# Caenorhabditis elegans flad-1 – Probable FAD synthase [Q22017]

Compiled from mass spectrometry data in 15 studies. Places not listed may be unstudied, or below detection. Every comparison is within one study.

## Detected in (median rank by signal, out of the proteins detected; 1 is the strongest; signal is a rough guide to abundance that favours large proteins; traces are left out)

* young adult: rank 2100 of 5200 (2 studies, 2000 to 2200)
* whole animal: rank 2300 of 5000 (3 studies, 2000 to 2500)
* L4 larva: rank 2700 of 6000 (1 study)
* larva: rank 2200 of 3300 (1 study)
* whole organism: rank 2700 of 5100 (3 studies, 2400 to 3300)
* whole body: rank 3300 of 5200 (5 studies, 2800 to 3600)

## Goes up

* insoluble fraction of lysate from non-synchronized hsp-17 deletion Caenorhabditis elegans heated at 37 °C; added Sip1 vs no added chaperone: 2.9× (n=4)

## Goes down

* whole adult C. elegans worms; daf-2(e1370) vs wild type, both at day 15 of adulthood: 2.5× (n=4)